== TG 16:1_42:10 ==

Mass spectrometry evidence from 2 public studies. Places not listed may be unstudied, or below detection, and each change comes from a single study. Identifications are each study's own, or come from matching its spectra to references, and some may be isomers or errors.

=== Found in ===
liver (Mus musculus) — 1 study
liver tumor (Mus musculus) — 1 study

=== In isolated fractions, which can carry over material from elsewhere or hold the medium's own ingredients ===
SH-SY5Y cells, endolysosomes (Homo sapiens) — 1 study

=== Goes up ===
liver of adult male C57BL/6N mice; high fat diet vs control diet, both PBS injected: 8.1x (n=4)